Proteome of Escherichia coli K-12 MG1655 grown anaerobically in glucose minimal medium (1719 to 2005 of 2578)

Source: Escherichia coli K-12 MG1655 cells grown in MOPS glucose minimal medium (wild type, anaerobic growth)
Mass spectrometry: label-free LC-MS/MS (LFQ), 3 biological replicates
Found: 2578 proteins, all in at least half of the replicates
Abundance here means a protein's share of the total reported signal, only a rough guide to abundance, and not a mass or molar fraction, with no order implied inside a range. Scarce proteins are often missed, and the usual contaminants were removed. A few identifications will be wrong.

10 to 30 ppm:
Gene name,Protein id,Protein name
acpS,Q8FF19,Holo-[acyl-carrier-protein] synthase
aphA,P0AE22,Class B acid phosphatase
astB,Q8FH02,N-succinylarginine dihydrolase
bamE,P0A938,Outer membrane protein assembly factor BamE
bioF,Q8FJQ2,8-amino-7-oxononanoate synthase
bolA,P0ABE3,DNA-binding transcriptional regulator BolA
c1220,A0A0H2V636,Phospho-2-dehydro-3-deoxyheptonate aldolase
c1495,A0A0H2V8S0,SF3 helicase domain-containing protein
c2460,A0A0H2V8G9,Putative polyketide synthase
c2559,A0A0H2V8U0,Glycosyltransferase
c3198,A0A0H2V9Q9,Lysozyme inhibitor LprI N-terminal domain-containing protein
c5215,A0A0H2VF27,DNA2/NAM7 helicase helicase domain-containing protein
cmoM,P36566,tRNA 5-carboxymethoxyuridine methyltransferase
cpxP,P0AE86,Periplasmic protein CpxP
cstA,P15078,Peptide transporter CstA
cutF,A0A0H2V495,Copper homeostasis protein cutF
dadX,P29012,"Alanine racemase, catabolic"
dauA,P0AFR2,C4-dicarboxylic acid transporter DauA
dcuB,P0ABP0,Anaerobic C4-dicarboxylate transporter DcuB
dnaQ,A0A0H2V657,DNA polymerase III subunit epsilon
dnaT,Q8FA72,Replication restart protein DnaT
efeB,Q8CW71,Deferrochelatase
elyC,P0AB01,Envelope biogenesis factor ElyC
evgS,P30855,Sensor protein EvgS
exbB,P0ABU7,Biopolymer transport protein ExbB
fadD,P69452,Long-chain-fatty-acid--CoA ligase
fimA,P04128,"Type-1 fimbrial protein, A chain"
folM,Q8FHB1,Dihydromonapterin reductase
fryA,Q8FFD8,Multiphosphoryl transfer protein
ftsL,P0AEN5,Cell division protein FtsL
fumD,P0ACX6,Fumarase D
glnP,P0AEQ7,Glutamine transport system permease protein GlnP
gltP,P21345,Proton/glutamate-aspartate symporter
greB,P64273,Transcription elongation factor GreB
hda,P69932,DnaA regulatory inactivator Hda
hemD,A0A0H2VE85,Uroporphyrinogen-III synthase
hslJ,P52644,Heat shock protein HslJ
hydG,A0A0H2VD06,Transcriptional Regulatory protein zraR
hypF,A0A0H2VBG4,Carbamoyltransferase HypF
iap,P10423,Alkaline phosphatase isozyme conversion protein
iclR,A0A0H2VEL9,Acetate operon repressor
intA,P32053,Prophage integrase IntA
ispD,Q8FEJ5,2-C-methyl-D-erythritol 4-phosphate cytidylyltransferase
lasT,P37005,Uncharacterized tRNA/rRNA methyltransferase LasT
ldcC,P52095,Constitutive lysine decarboxylase
lipB,P60722,Octanoyltransferase
lptC,P0ADW0,Lipopolysaccharide export system protein LptC
maa,P77791,Maltose O-acetyltransferase
malY,P23256,Protein MalY
mazG,P0AEY3,Nucleoside triphosphate pyrophosphohydrolase
mdtA,Q8CVX8,Multidrug resistance protein MdtA
mltB,A0A0H2VA40,Membrane-bound lytic murein transglycosylase B
mnmC,Q8FFH0,tRNA 5-methylaminomethyl-2-thiouridine biosynthesis bifunctional protein MnmC
mrdB,P0ABG7,Peptidoglycan glycosyltransferase MrdB
mtgA,Q8FD68,Biosynthetic peptidoglycan transglycosylase
mutY,A0A0H2VBZ5,Adenine DNA glycosylase
nudJ,P0AEI7,Phosphatase NudJ
nupC,P0AFF3,Nucleoside permease NupC
pabC,P28305,Aminodeoxychorismate lyase
paeA,P0AE46,Polyamine export protein
pflC,P32675,Pyruvate formate-lyase 2-activating enzyme
pldB,P59588,Lysophospholipase L2
pncC,P0A6G4,Nicotinamide-nucleotide amidohydrolase PncC
pqiC,P0AB10,Intermembrane transport lipoprotein PqiC
preA,P25889,NAD-dependent dihydropyrimidine dehydrogenase subunit PreA
proV,P14175,Glycine betaine/proline betaine transport system ATP-binding protein ProV
pyrE,P0A7E4,Orotate phosphoribosyltransferase
qseB,P52076,Transcriptional regulatory protein QseB
rclA,P77212,Probable pyridine nucleotide-disulfide oxidoreductase RclA
recG,A0A0H2VC41,ATP-dependent DNA helicase RecG
rfaH,Q8FBI4,Transcription antitermination protein RfaH
rffH,P61887,Glucose-1-phosphate thymidylyltransferase 2
rimJ,P0A948,[Ribosomal protein uS5]-alanine N-acetyltransferase
rnm,P77766,5'-3' exoribonuclease Rnm
rof,P0AFW8,Protein rof
rseA,P0AFX8,Anti-sigma-E factor RseA
rstB,A0A0H2V7H2,histidine kinase
rsxG,A0A0H2V9U1,Ion-translocating oxidoreductase complex subunit G
sbcD,P0AG76,Nuclease SbcCD subunit D
sdhE,P64560,FAD assembly factor SdhE
secY,P0AGA3,Protein translocase subunit SecY
smrA,P76053,Probable DNA endonuclease SmrA
srlR,P15082,Glucitol operon repressor
tam,Q8FHF2,Trans-aconitate 2-methyltransferase
tamB,P39321,Translocation and assembly module subunit TamB
trxC,P0AGG5,Thioredoxin 2
tsx,P0A927,Nucleoside-specific channel-forming protein Tsx
ubiB,P0A6A0,Probable protein kinase UbiB
wecG,Q8FBP7,UDP-N-acetyl-D-mannosaminuronic acid transferase
xylB,P09099,Xylulose kinase
xylR,P0ACI4,Xylose operon regulatory protein
xynR,P77300,HTH-type transcriptional regulator XynR
yaeR,P52096,Uncharacterized protein YaeR
yaiW,P77562,Uncharacterized protein YaiW
ybhR,P0AFP9,Probable multidrug ABC transporter permease YbhR
ybjT,P75822,Putative NAD(P)-binding protein YbjT
ydhF,P76187,Oxidoreductase YdhF
ydhS,P77148,Uncharacterized protein YdhS
ydiH,P64476,Uncharacterized protein YdiH
yebH,A0A0H2V997,Ribosomal RNA large subunit methyltransferase A
yecF,P0AD08,Uncharacterized protein YecF
yegD,P36928,Uncharacterized chaperone protein YegD
yeiE,P0ACR5,Uncharacterized HTH-type transcriptional regulator YeiE
yfbR,Q8FFJ5,5'-deoxynucleotidase YfbR
yfjD,P37908,UPF0053 inner membrane protein YfjD
ygeR,Q46798,Uncharacterized lipoprotein YgeR
ygfF,P52037,Uncharacterized oxidoreductase YgfF
yggU,P52060,UPF0235 protein YggU
yheB,A0A0H2VD17,chitinase
yhhM,A0A0H2VBK5,Receptor
yhjU,A0A0H2VEJ2,Cellulose biosynthesis protein BcsG
yibQ,A0A0H2VC23,Divergent polysaccharide deacetylase family protein
yieP,P31475,Uncharacterized HTH-type transcriptional regulator YieP
yihM,P32134,Uncharacterized protein YihM
yijO,P32677,Uncharacterized HTH-type transcriptional regulator YijO
yjdJ,A0A0H2VD77,Uncharacterized protein
yjiL,P39383,Uncharacterized protein YjiL
yjiR,P39389,Uncharacterized HTH-type transcriptional regulator YjiR
yjjG,A0A0H2VDY0,Pyrimidine 5'-nucleotidase YjjG
yodD,P64520,Uncharacterized protein YodD
yqcA,P65367,Flavodoxin YqcA
yqgF,P0A8I2,Putative pre-16S rRNA nuclease
ytfP,P0AE49,Gamma-glutamylcyclotransferase family protein YtfP
zntR,P0ACS5,HTH-type transcriptional regulator ZntR
znuC,P0A9X2,Zinc import ATP-binding protein ZnuC

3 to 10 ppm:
Gene name,Accession,Protein
aaaT,P46854,L-amino acid N-acetyltransferase AaaT
aceK,Q8FB61,Isocitrate dehydrogenase kinase/phosphatase
aegA,P37127,Putative oxidoreductase AegA
ampD,P13016,"1,6-anhydro-N-acetylmuramyl-L-alanine amidase AmpD"
appY,P05052,HTH-type transcriptional regulator AppY
ascG,P24242,HTH-type transcriptional regulator AscG
birA,A0A0H2VFK0,Bifunctional ligase/repressor BirA
bluR,P75989,HTH-type transcriptional repressor BluR
borD,P77330,Prophage lipoprotein Bor homolog
btsR,P0AFT6,Transcriptional regulatory protein BtsR
btuD,Q8FH28,Vitamin B12 import ATP-binding protein BtuD
c1499,A0A0H2V6Q4,Putative capsid protein of prophage
c2160,A0A0H2VA33,CTP pyrophosphohydrolase
c2470,A0A0H2V8I0,Putative peptide/polyketide synthase
c3150,A0A0H2V9V8,Lambda-like tail fibre protein N-terminal domain-containing protein
c4754,A0A0H2VEA5,MarR family transcriptional regulator
c5081,A0A0H2VET3,Putative conserved protein
cadC,P23890,Transcriptional activator CadC
cecR,P0ACU0,HTH-type transcriptional dual regulator CecR
cirA,P17315,Colicin I receptor
cnoX,P77395,Chaperedoxin
cobT,P36562,Nicotinate-nucleotide--dimethylbenzimidazole phosphoribosyltransferase
cohE,P75974,Prophage repressor CohE
comR,P75952,HTH-type transcriptional repressor ComR
csdE,P0AGF2,Sulfur acceptor protein CsdE
cueR,P0A9G4,HTH-type transcriptional regulator CueR
cysZ,Q8FFB9,Sulfate transporter CysZ
dcuS,P59340,Sensor histidine kinase DcuS
deoK,A0A0H2V4G1,Deoxyribokinase
dgoR,P31460,Galactonate operon transcriptional repressor
dicA,P06966,HTH-type transcriptional regulator DicA
digH,Q8CW29,Glycosyl hydrolase DigH
dinI,P0ABR2,DNA damage-inducible protein I
dosC,P0AA89,Diguanylate cyclase DosC
dsdA,P00926,D-serine dehydratase
entB,A0A0H2V551,Enterobactin synthase component B
eutC,P19636,Ethanolamine ammonia-lyase small subunit
exoX,P0AEK1,Exodeoxyribonuclease 10
fadI,Q8FFG3,3-ketoacyl-CoA thiolase
fadJ,Q8FFG4,Fatty acid oxidation complex subunit alpha
fdhD,P32177,Sulfur carrier protein FdhD
fetB,P77307,Probable iron export permease protein FetB
fhuE,P16869,Hydroxamate siderophore receptor FhuE
fimD,P30130,Outer membrane usher protein FimD
fldA,P61950,Flavodoxin 1
flgM,P0AEM4,Negative regulator of flagellin synthesis
ftsQ,P06136,Cell division protein FtsQ
fucR,A0A0H2VA28,L-fucose operon activator
glgS,P64243,Surface composition regulator
glxR,P77161,2-hydroxy-3-oxopropionate reductase
gsiC,Q8FJK9,Glutathione transport system permease protein GsiC
holD,P28632,DNA polymerase III subunit psi
hyaF,P19932,Hydrogenase-1 operon protein HyaF
intF,P71298,Prophage integrase IntF
iscX,P0C0L9,Protein IscX
kdpD,A0A0H2V7C4,histidine kinase
kduD,A0A0H2VBT1,2-dehydro-3-deoxy-D-gluconate 5-dehydrogenase
kefC,Q8FLA1,Glutathione-regulated potassium-efflux system protein KefC
kgtP,P0AEX3,Alpha-ketoglutarate permease
lit,P11072,Cell death peptidase
lnt,P23930,Apolipoprotein N-acyltransferase
lpxK,P27300,Tetraacyldisaccharide 4'-kinase
macB,P75831,Macrolide export ATP-binding/permease protein MacB
mdaB,P0AEY6,NADPH:quinone oxidoreductase MdaB
mipA,P0A908,MltA-interacting protein
mlc,P50456,DNA-binding transcriptional repressor Mlc
mngR,P13669,Mannosyl-D-glycerate transport/metabolism system repressor MngR
moaD,P30748,Molybdopterin synthase sulfur carrier subunit
mobA,P32173,Molybdenum cofactor guanylyltransferase
mobB,P32125,Molybdopterin-guanine dinucleotide biosynthesis adapter protein
mqsA,Q46864,Antitoxin MqsA
murQ,Q8FFB0,N-acetylmuramic acid 6-phosphate etherase
mutM,Q8FC87,Formamidopyrimidine-DNA glycosylase
nanM,P39371,N-acetylneuraminate epimerase
narK,P10903,Nitrate/nitrite antiporter NarK
narX,A0A0H2V759,Sensor protein
narZ,A0A0H2V8K3,nitrate reductase (quinone)
nfo,Q8FFU0,Probable endonuclease 4
nfrA,P31600,Bacteriophage adsorption protein A
nlpE,P40710,Lipoprotein NlpE
norR,P37013,Anaerobic nitric oxide reductase transcription regulator NorR
nth,P0AB84,Endonuclease III
nudK,P37128,GDP-mannose pyrophosphatase
ogt,P0AFH0,Methylated-DNA--protein-cysteine methyltransferase
ompW,P0A915,Outer membrane protein W
pabB,P05041,Aminodeoxychorismate synthase component 1
pasI,Q8FEY5,Persistence and stress-resistance antitoxin PasI
pheP,P24207,Phenylalanine-specific permease
phoQ,Q8FIB8,Sensor protein PhoQ
phoR,P08400,Phosphate regulon sensor protein PhoR
priC,A0A0H2V4X5,Primosomal replication protein N
prlF,P15373,Antitoxin PrlF
pxpA,Q8FJU6,5-oxoprolinase subunit A
qseA,P67663,Quorum-sensing regulator A
rcsD,P39838,Phosphotransferase RcsD
recB,A0A0H2VA78,RecBCD enzyme subunit RecB
recC,A0A0H2VBR6,RecBCD enzyme subunit RecC
rfaC,A0A0H2VC26,Lipopolysaccharide heptosyltransferase 1
rimK,P0C0U4,Ribosomal protein bS6--L-glutamate ligase
rluA,Q8FL93,Dual-specificity RNA pseudouridine synthase RluA
rmuC,P0AG71,DNA recombination protein RmuC
rnd,P09155,Ribonuclease D
rnhB,P10442,Ribonuclease HII
rpiR,P0ACS8,HTH-type transcriptional regulator RpiR
rssB,P0AEV1,Regulator of RpoS
sapD,P0AAH5,Peptide transport system ATP-binding protein SapD
sfsA,Q8FL24,Sugar fermentation stimulation protein A
surE,P0A841,5'/3'-nucleotidase SurE
tauA,A0A0H2V5D9,Taurine-binding periplasmic protein
thiQ,P31548,Thiamine import ATP-binding protein ThiQ
thrP,P27837,Threonine/serine transporter ThrP
treB,P36672,PTS system trehalose-specific EIIBC component
trmO,P28634,tRNA (adenine(37)-N6)-methyltransferase
truA,P65844,tRNA pseudouridine synthase A
ttdR,Q8FDH0,HTH-type transcriptional activator TtdR
ubiJ,P0ADP7,Ubiquinone biosynthesis accessory factor UbiJ
ubiV,P45475,Ubiquinone biosynthesis protein UbiV
uxaB,P0A6L7,Altronate oxidoreductase
waaG,P25740,Lipopolysaccharide glucosyltransferase WaaG
waaO,P27128,Lipopolysaccharide glucosyltransferase WaaO
wecF,Q8FBP9,TDP-N-acetylfucosamine:lipid II N-acetylfucosaminyltransferase
yacC,P0AA96,Uncharacterized protein YacC
yajR,A0A0H2V4T7,Hypothetical transport protein yajR
ybdF,P0AAT2,Uncharacterized protein YbdF
ybfE,P0AAU7,Uncharacterized protein YbfE
ycbJ,P0AB03,Uncharacterized protein YcbJ
yccS,P75870,Inner membrane protein YccS
yceB,P0AB26,Uncharacterized lipoprotein YceB
ycgB,P29013,Uncharacterized protein YcgB
ychJ,Q8FHX8,UPF0225 protein YchJ
yciU,P0A8L8,Putative double-stranded DNA mimic protein YciU
ycjX,P76046,Ras-like GTPase YcjX
ydeN,P77318,Uncharacterized sulfatase YdeN
ydfK,A0A0H2VC47,Qin prophage DNA-binding transcriptional regulator
yedI,P46125,Inner membrane protein YedI
yedJ,P46144,Uncharacterized protein YedJ
yegH,P76389,UPF0053 protein YegH
yehS,A0A0H2V8W1,DUF1456 family protein
yfdC,P37327,Inner membrane protein YfdC
yfhH,P37767,Uncharacterized HTH-type transcriptional regulator YfhH
yfiB,P07021,Putative lipoprotein YfiB
ygbI,P52598,Uncharacterized HTH-type transcriptional regulator YgbI
yggW,A0A0H2VBZ1,Heme chaperone HemW
ygiS,Q46863,Probable deoxycholate-binding periplasmic protein YgiS
yhcC,P0ADW6,Protein YhcC
yhfK,P45537,Uncharacterized protein YhfK
yhjO,A0A0H2VBV8,Cellulose synthase catalytic subunit [UDP-forming]
yibA,P0ADK6,Protein YibA
yidB,P09996,Uncharacterized protein YidB
yihU,A0A0H2VFE9,3-sulfolactaldehyde reductase
yjbQ,P0AF48,UPF0047 protein YjbQ
yjdB,A0A0H2VFX1,Phosphoethanolamine transferase EptA
yjeK,A0A0H2VG52,"L-lysine 2,3-aminomutase"
ynbE,P64449,Outer membrane lipoprotein YnbE
ynjA,P76222,Uncharacterized protein YnjA
yoaB,P0AEB8,RutC family protein YoaB
yoaE,P0AEC1,UPF0053 inner membrane protein YoaE
ypfH,P76561,Esterase YpfH
yqfB,Q8FE69,N(4)-acetylcytidine amidohydrolase
yqiA,P0A8Z8,Esterase YqiA
zapE,P64612,Cell division protein ZapE
zntB,P64424,Zinc transport protein ZntB